XP_005666247.1 protein transport protein Sec23A, Sus scrofa

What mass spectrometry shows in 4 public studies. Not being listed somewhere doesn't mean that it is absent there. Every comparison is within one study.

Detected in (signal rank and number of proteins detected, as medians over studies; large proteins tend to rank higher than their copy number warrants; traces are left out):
  mandibular alveolar bone [rank 200 of 400 (1 study)]
  maxillary alveolar bone [rank 220 of 430 (1 study)]
  muscle satellite cells [rank 810 of 2700 (1 study)]
  skeletal muscle [rank 900 of 2100 (1 study)]
  skeletal muscle (upper arm) [rank 970 of 1600 (1 study)]
  skeletal muscle (thigh) [rank 1100 of 1700 (1 study)]

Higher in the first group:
  DMD exon 52 deletion vs wild type, younger than 1 week, in skeletal muscle of domestic pigs: 2.2x (n=4)